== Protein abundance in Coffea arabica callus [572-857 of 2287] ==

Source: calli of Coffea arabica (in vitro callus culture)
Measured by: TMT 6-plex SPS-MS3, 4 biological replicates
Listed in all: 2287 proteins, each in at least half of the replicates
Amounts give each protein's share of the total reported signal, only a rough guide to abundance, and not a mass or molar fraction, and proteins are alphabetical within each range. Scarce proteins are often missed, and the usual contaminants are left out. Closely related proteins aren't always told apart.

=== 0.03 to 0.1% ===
Fructose-bisphosphate aldolase 2, chloroplastic (CDO96991); Cyclase-associated protein 1 (CDO97057); Polyadenylate-binding protein 2 (CDO97200); 3-oxo-Delta(4,5)-steroid 5-beta-reductase (CDO97253); Probable aldo-keto reductase 1 (CDO97339); Methylmalonate-semialdehyde dehydrogenase [acylating], mitochondrial (CDO97371); Dynamin-related protein 3A (CDO97375); Ankyrin repeat domain-containing protein 2B (CDO97545).
UDP-glucose:glycoprotein glucosyltransferase (CDO97566); Stromal 70 kDa heat shock-related protein, chloroplastic (CDO97622); CDO97659; Methionine S-methyltransferase (CDO97662); D-3-phosphoglycerate dehydrogenase 1, chloroplastic (CDO97766); Alanine aminotransferase 2, mitochondrial (CDO97792); Protein ROOT HAIR DEFECTIVE 3 (CDO97914); IAA-amino acid hydrolase ILR1-like 4 (CDO97948).
Photosystem I reaction center subunit VI, chloroplastic (CDO98024); N-terminal acetyltransferase A complex auxiliary subunit NAA15 (CDO98079); CDO98335; Agmatine deiminase (CDO98512); Elongation factor 1-delta 1 (CDO98545); CDO98607; Calmodulin (CDO98639); CDO98655.
Pyruvate dehydrogenase E1 component subunit beta-2, mitochondrial (CDO98675); Galactokinase (CDO98745); ATP-citrate synthase beta chain protein 2 (CDO98761); Elongation factor Tu, plastid (CDO98851); Acyl carrier protein 1, chloroplastic (CDO98924); Probable prolyl 4-hydroxylase 4 (CDO98947); CDO98975; Stem-specific protein TSJT1 (CDO99002).
Linoleate 9S-lipoxygenase 5 (CDO99039); Transmembrane emp24 domain-containing protein p24beta3 (CDO99114); Deacetoxyvindoline 4-hydroxylase (CDO99212); Thiamine thiazole synthase 2, chloroplastic (CDO99712); Malate dehydrogenase (CDO99815); CDO99869; Cytosolic sulfotransferase 6 (CDO99943); DnaJ protein homolog (CDO99946).
CDO99963; CDP00030; 60S ribosomal protein L23A (CDP00037); CDP00053; UDP-glucuronic acid decarboxylase 6 (CDP00069); Mannose-1-phosphate guanylyltransferase 1 (CDP00140); CDP00287; KH domain-containing protein At4g18375 (CDP00355).
Probable inactive purple acid phosphatase 1 (CDP00432); CDP00580; Pectinesterase inhibitor 7 (CDP00817); Dynamin-2B (CDP00856); Tubulin-folding cofactor A (CDP00901); CDP00952; 14-3-3 protein 7 (CDP01064); Protein PHOSPHATE-INDUCED 1 (CDP01089).
CDP01129; ATP synthase delta chain, chloroplastic (CDP01168); Transmembrane 9 superfamily member 2 (CDP01681); CDP01771; CDP01803; Phosphoserine aminotransferase 1, chloroplastic (CDP01807); 26S proteasome non-ATPase regulatory subunit 4 homolog (CDP01880); Ferredoxin--NADP reductase, leaf-type isozyme, chloroplastic (CDP01892).
Succinate dehydrogenase [ubiquinone] flavoprotein subunit 1, mitochondrial (CDP02029); Isocitrate dehydrogenase (CDP02088); CDP02089; CDP02112; CDP02221; Cystathionine gamma-synthase 1, chloroplastic (CDP02254); Alpha-1,4 glucan phosphorylase L-1 isozyme, chloroplastic/amyloplastic (CDP02298); Chaperone protein ClpB3, chloroplastic (CDP02303).
CDP02689; CDP02766; T-complex protein 1 subunit epsilon (CDP02786); 14-3-3-like protein GF14-C (CDP02788); Eukaryotic translation initiation factor isoform 4G-1 (CDP02830); Peroxidase 16 (CDP02994); Asparagine--tRNA ligase, cytoplasmic 1 (CDP03212); Bark storage protein A (CDP03301).
CDP03367; Probable plastidic glucose transporter 3 (CDP03586); 3-ketoacyl CoA thiolase 1, peroxisomal (CDP03848); Probable glucan endo-1,3-beta-glucosidase A6 (CDP03931); Photosystem I reaction center subunit XI, chloroplastic (CDP03987); UDP-glycosyltransferase 74G1 (CDP03995); Probable glutathione S-transferase parA (CDP04041); 40S ribosomal protein S26-3 (CDP04051).
Peroxidase 4 (CDP04065); CDP04123; CDP04322; ATP synthase gamma chain, chloroplastic (CDP04403); 60S ribosomal protein L38 (CDP04642); Magnesium-chelatase subunit ChlI, chloroplastic (CDP04687); Pleiotropic drug resistance protein 1 (CDP04827); Major allergen Pru ar 1 (CDP04868).
Late embryogenesis abundant protein At5g17165 (CDP04951); Importin subunit beta-1 (CDP05037); Plastidial pyruvate kinase 2 (CDP05116); Heat shock protein 83 (CDP05141); Tubulin beta-8 chain (CDP05193); CDP05267; 40S ribosomal protein S20-1 (CDP05308); CDP05390.
CDP05600; CDP05756; Pectinesterase/pectinesterase inhibitor PPE8B (CDP05792); EP1-like glycoprotein 2 (CDP06008); Subtilisin-like protease SBT5.3 (CDP06146); UDP-glycosyltransferase 71K2 (CDP06220); 60S ribosomal protein L18a (CDP06299); Vacuolar-sorting receptor 1 (CDP06387).
CDP06414; Protein TIC 62, chloroplastic (CDP06601); Eukaryotic translation initiation factor 3 subunit A (CDP06639); CDP06645; CDP06650; Beta-xylosidase/alpha-L-arabinofuranosidase 2 (CDP06849); Cell division cycle protein 48 homolog (CDP06939); Protein argonaute 5 (CDP07006).
Serine carboxypeptidase-like 48 (CDP07044); Alcohol dehydrogenase-like 7 (CDP07305); Thioredoxin-like protein CDSP32, chloroplastic (CDP07342); CDP07352; Thioredoxin H-type 1 (CDP07462); Glucose-6-phosphate isomerase, cytosolic (CDP07526); Acylamino-acid-releasing enzyme (CDP07619); CDP07633.
Uridine 5'-monophosphate synthase (CDP07647); CDP07763; CDP08399; Serine--glyoxylate aminotransferase (CDP08481); CDP08669; Protein CURVATURE THYLAKOID 1A, chloroplastic (CDP08728); Phosphomannomutase (CDP08856); CDP08867.
Histone H4 (CDP08969); Protein PLASTID TRANSCRIPTIONALLY ACTIVE 16, chloroplastic (CDP09104); Oligouridylate-binding protein 1A (CDP09110); Methionine aminopeptidase 2A (CDP09213); CDP09262; CDP09373; CDP09376; CDP09382.
DnaJ protein homolog (CDP09461); Cystathionine beta-lyase, chloroplastic (CDP09524); Protein STRICTOSIDINE SYNTHASE-LIKE 10 (CDP09527); Proteasome subunit beta type-4 (CDP09627); Protein argonaute 14 (CDP09667); 4-diphosphocytidyl-2-C-methyl-D-erythritol kinase, chloroplastic/chromoplastic (CDP09703); CDP09728; CDP09899.
Peroxisomal acyl-coenzyme A oxidase 1 (CDP09995); CDP10068; 60S ribosomal protein L21-1 (CDP10172); Probable aldo-keto reductase 2 (CDP10303); Zinc finger BED domain-containing protein RICESLEEPER 4 (CDP10447); Ubiquitin carboxyl-terminal hydrolase 13 (CDP10548); 60S ribosomal protein L9 (CDP10900); CDP10970.
CDP10985; Probable 2-oxoglutarate-dependent dioxygenase AOP1 (CDP11139); CDP11143; CDP11240; Abscisic stress-ripening protein 1 (CDP11410); Glucose-6-phosphate isomerase 1, chloroplastic (CDP11483); Uncharacterized acetyltransferase At3g50280 (CDP11973); COP1-interactive protein 1 (CDP12128).
UDP-glucose 4-epimerase GEPI48 (CDP12166); Serine/arginine-rich splicing factor RSZ23 (CDP12463); CDP12496; CDP12588; Isoleucine--tRNA ligase, chloroplastic/mitochondrial (CDP12689); Anthranilate synthase beta subunit 1, chloroplastic (CDP12786); CDP12921; 3-O-acetylpapaveroxine carboxylesterase CXE2 (CDP13019).
WEB family protein At5g16730, chloroplastic (CDP13158); Alpha-glucan water dikinase, chloroplastic (CDP13198); Glutamate--glyoxylate aminotransferase 2 (CDP13207); CDP13218; Proteasome subunit beta type-7-B (CDP13255); 3-oxoacyl-[acyl-carrier-protein] reductase, chloroplastic (CDP13307); REF/SRPP-like protein At1g67360 (CDP13337); CDP13378.
ATP synthase subunit b', chloroplastic (CDP13530); CDP13661; CDP13779; Glucan endo-1,3-beta-glucosidase 13 (CDP13790); ATP synthase subunit delta', mitochondrial (CDP13863); CDP13874; Expansin-A4 (CDP13911); Alpha-soluble NSF attachment protein (CDP13946).
CDP13978; 26S proteasome non-ATPase regulatory subunit 7 homolog A (CDP14054); Sedoheptulose-1,7-bisphosphatase, chloroplastic (CDP14065); Zeatin O-glucosyltransferase (CDP14134); Zeatin O-glucosyltransferase (CDP14135); Glucan endo-1,3-beta-glucosidase, acidic isoform PR-Q' (CDP14179); CDP14458; Glycerate dehydrogenase (CDP14556).
Caltractin (CDP14599); Sulfite reductase 1 [ferredoxin], chloroplastic (CDP14606); Malate synthase, glyoxysomal (CDP15015); CDP15078; CDP15112; UDP-glycosyltransferase 75C1 (CDP15120); Aspartic proteinase oryzasin-1 (CDP15176); Probable pectinesterase/pectinesterase inhibitor 40 (CDP15270).
Eukaryotic initiation factor 4A-III homolog (CDP15319); Serine--tRNA ligase (CDP15525); Beta-xylosidase/alpha-L-arabinofuranosidase 2 (CDP15624); Succinate dehydrogenase [ubiquinone] iron-sulfur subunit 2, mitochondrial (CDP15766); CDP15849; 26S proteasome non-ATPase regulatory subunit 2 homolog A (CDP15868); 26S proteasome non-ATPase regulatory subunit 2 homolog A (CDP15869); Acyl-coenzyme A oxidase 3, peroxisomal (CDP15892).
Protein trichome birefringence-like 39 (CDP15911); Aspartate aminotransferase, mitochondrial (CDP15949); Cytochrome P450 97B2, chloroplastic (CDP16026); 40S ribosomal protein S14-3 (CDP16098); BURP domain-containing protein 3 (CDP16139); La protein 1 (CDP16159); Fatty acid hydroperoxide lyase, chloroplastic (CDP16234); CDP16399.
Chaperone protein ClpB1 (CDP16532); Histidinol dehydrogenase, chloroplastic (CDP16546); Prohibitin-3, mitochondrial (CDP16659); Tropinone reductase-like 2 (CDP16711); CDP16891; Nitrogen regulatory protein P-II homolog (CDP17016); Peptidyl-prolyl cis-trans isomerase CYP18-2 (CDP17057); ATP-dependent Clp protease proteolytic subunit 5, chloroplastic (CDP17063).
CDP17103; CDP17189; 60S ribosomal protein L22-2 (CDP17195); Ferredoxin--NADP reductase, chloroplastic (CDP17310); Serine carboxypeptidase-like 18 (CDP17360); NADH--cytochrome b5 reductase 1 (CDP17645); Proline--tRNA ligase, cytoplasmic (CDP17862); Subtilisin-like protease SBT3.17 (CDP17873).
Proteasome subunit alpha type-4 (CDP18186); GTP-binding protein SAR1A (CDP18233); Dihydrolipoyl dehydrogenase 1, chloroplastic (CDP18237); Lon protease homolog, mitochondrial (CDP18248); Glycerophosphodiester phosphodiesterase GDPD6 (CDP18459); CDP18734; CDP18868; Nitrile-specifier protein 5 (CDP18904).
CDP18996; CDP19038; Acyl-CoA-binding protein (CDP19061); 60S ribosomal protein L13-1 (CDP19062); Ornithine carbamoyltransferase, chloroplastic (CDP19127); Pre-mRNA-processing-splicing factor 8A (CDP19296); Polyneuridine-aldehyde esterase (CDP19578); Serine hydroxymethyltransferase 2, mitochondrial (CDP19594).
60S ribosomal protein L12 (CDP19832); CDP20155; CDP20333; Aldehyde dehydrogenase family 7 member B4 (CDP20508); 60S ribosomal protein L7a-1 (CDP20647); CDP21112; Berberine bridge enzyme-like 21 (CDP21199); RGG repeats nuclear RNA binding protein A (CDP21265).
Coatomer subunit zeta-1 (CDP21399); Kirola (CDP21429); Aquaporin PIP2-7 (CDP21564); 60S ribosomal protein L9-2 (CDP21596); Miraculin (CDP21726); 3-isopropylmalate dehydrogenase, chloroplastic (CDP21922); CDP22269; 5-methyltetrahydropteroyltriglutamate--homocysteine methyltransferase (METE) from Catharanthus roseus.
Eukaryotic initiation factor 4A-3 (P41380) from Nicotiana plumbaginifolia; Proteasome subunit alpha type-4 (PAC1) from Petunia hybrida; Cytochrome f (petA) from Coffea arabica; Pyrophosphate--fructose 6-phosphate 1-phosphotransferase subunit alpha (PFP-ALPHA) from Solanum tuberosum; Phosphoglucomutase, cytoplasmic (PGM1) from Populus tremula; Pectinesterase 2 (PME2) from Arabidopsis thaliana; Large ribosomal subunit protein uL1 (RPL10A) from Oryza sativa; Large ribosomal subunit protein eL24 (RPL24) from Prunus avium.
14-3-3 protein 10 (TFT10) from Solanum lycopersicum; 14-3-3 protein 4 (TFT4) from Solanum lycopersicum; V-type proton ATPase subunit c4 (VHA-c4) from Arabidopsis thaliana; V-type proton ATPase subunit d2 (VHA-d2) from Arabidopsis thaliana.

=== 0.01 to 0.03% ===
CDP03530; D-3-phosphoglycerate dehydrogenase 1, chloroplastic (CDP07999).